## Xenopus tropicalis tln1 (Talin 1)

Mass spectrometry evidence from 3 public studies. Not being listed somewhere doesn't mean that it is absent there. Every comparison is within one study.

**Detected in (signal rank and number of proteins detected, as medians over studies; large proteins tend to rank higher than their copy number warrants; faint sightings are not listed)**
- toe tip with claw [rank 29 of 2100 (1 study)]
- toe tip [rank 130 of 2300 (1 study)]
- back skin [rank 150 of 2100 (1 study)]
- stratum corneum [rank 99 of 290 (1 study)]
- embryo [rank 320 of 1900 (1 study)]

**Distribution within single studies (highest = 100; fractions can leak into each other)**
- toe tip with claw 100, toe tip 15, back skin 15

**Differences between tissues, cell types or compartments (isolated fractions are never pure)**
- Xenopus tropicalis; clawed inner toe tips vs back skin: 6.3x higher (n=3)